# CCA tRNA nucleotidyltransferase 1, mitochondrial (TRNT1), Bos taurus [Q1RML6]

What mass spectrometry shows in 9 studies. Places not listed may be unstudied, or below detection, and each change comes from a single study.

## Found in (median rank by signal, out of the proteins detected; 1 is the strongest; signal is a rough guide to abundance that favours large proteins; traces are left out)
submandibular gland	no. 930 of 3100 (1 study)
kidney	no. 1300 of 5200 (1 study)
testis	no. 1500 of 4400 (1 study)
arcuate nucleus	no. 1500 of 4300 (1 study)
rumen epithelium	no. 1300 of 3000 (1 study)
granulosa cells	no. 1600 of 4100 (1 study)
MDBK cells (Bos taurus with Caprine alphaherpesvirus 1)	no. 1500 of 3100 (1 study)
anterior pituitary	no. 1700 of 3800 (1 study)
MDBK cells	no. 1600 of 3100 (1 study)
myoblasts	no. 2700 of 4800 (1 study)